Rattus norvegicus Npepl1, Aminopeptidase-like 1

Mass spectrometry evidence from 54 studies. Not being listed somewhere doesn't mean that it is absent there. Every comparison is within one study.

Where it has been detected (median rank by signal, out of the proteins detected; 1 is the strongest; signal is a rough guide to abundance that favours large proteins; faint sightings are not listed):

* bone marrow mesenchymal stromal cells; no. 580 of 7300 (1 study)
* spinal cord; no. 1300 of 6700 (2 studies, 660 to 2000)
* cerebrospinal fluid; no. 540 of 990 (1 study)
* right ventricle; no. 1200 of 5300 (1 study)
* kidney; no. 1400 of 6200 (4 studies, 1200 to 1900)
* skeletal muscle; no. 1100 of 3400 (1 study)
* left ventricle; no. 1400 of 5400 (1 study)
* liver; no. 1200 of 3600 (8 studies, middle half 1100 to 1200)
* heart; no. 1300 of 4400 (7 studies, 1100 to 2200)
* submandibular gland; no. 1400 of 4700 (1 study)
* right atrium; no. 1600 of 5700 (1 study)
* lung; no. 1900 of 7600 (2 studies, 1600 to 2100)
* PC12 cells; no. 1300 of 3700 (2 studies, 620 to 2000)
* left atrium; no. 1700 of 5600 (1 study)
* NR8383 cells; no. 1800 of 6000 (1 study)
* ovary; no. 1100 of 2400 (1 study)
* cultured neuronal cells; no. 1800 of 6300 (1 study)
* colon; no. 1000 of 1800 (1 study)
* trigeminal ganglion; no. 1700 of 4800 (1 study)
* neurointermediate lobe of pituitary; no. 2200 of 7400 (2 studies, 1900 to 2600)
* kidney tubules; no. 2000 of 5900 (1 study)
* spermatocytes; no. 1800 of 4300 (1 study)
* spermatids; no. 1800 of 4200 (1 study)
* heart left ventricle; no. 1700 of 3300 (4 studies, 1300 to 2200)
* glomerulus; no. 2300 of 6200 (1 study)
* prostate; no. 1800 of 3900 (1 study)
* primary hepatocytes; no. 1400 of 2200 (1 study)
* testis; no. 2100 of 4400 (2 studies, 2000 to 2100)
* Sertoli cells; no. 2100 of 4400 (1 study)
* cardiomyocyte-neuron co-culture; no. 1600 of 2500 (1 study)
* thymus; no. 2100 of 3800 (1 study)
* cardiac fibroblasts; no. 1900 of 2800 (1 study)
* primitive heart tube; no. 3200 of 7100 (1 study)
* cardiomyocytes; no. 2600 of 4700 (2 studies, 2500 to 2700)
* frontal cortex; no. 3600 of 5800 (2 studies, 2500 to 4700)
* heart primordium; no. 4400 of 7200 (1 study)
* hippocampus; no. 5100 of 8900 (2 studies, 4800 to 5400)

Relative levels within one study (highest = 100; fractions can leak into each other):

* skeletal muscle 100, kidney 86, lung 60, testis 46

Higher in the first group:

* 3 days of differentiation vs undifferentiated myoblasts, in membrane-enriched fraction of rat L6 myoblast cell line differentiated into myotubes: 1.4x (n=3)
* 7-day myotubes vs undifferentiated myoblasts, in membrane-enriched fraction of rat L6 myoblast cell line differentiated into myotubes: 1.9x (n=3)

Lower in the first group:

* bile acid diet (1% w/w, 10 days) vs control diet, in colonic epithelial cells isolated from male Wistar Munich rats: 1.5x (n=5)
* Tbx18 transduction vs GFP transduction, in neonatal rat ventricular myocytes in culture: 1.4x (n=5)

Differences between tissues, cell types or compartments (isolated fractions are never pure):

* defect callus with scaffold vs contralateral bone, non-diabetic rats, 21 days, in femoral bone tissue of rats: 1.5x higher (n=4)
* defect callus with scaffold vs contralateral bone, diabetic rats, 21 days, in femoral bone tissue of rats: 1.4x higher (n=4)
* lung vs kidney, in Rattus norvegicus: 1.5x lower (n=4)
* right atrium vs right ventricle, in heart tissue of rats: 1.7x lower (n=3)
* testis vs kidney, in Rattus norvegicus: 1.8x lower (n=4)
* testis vs liver, in Rattus norvegicus: 1.8x lower (n=3)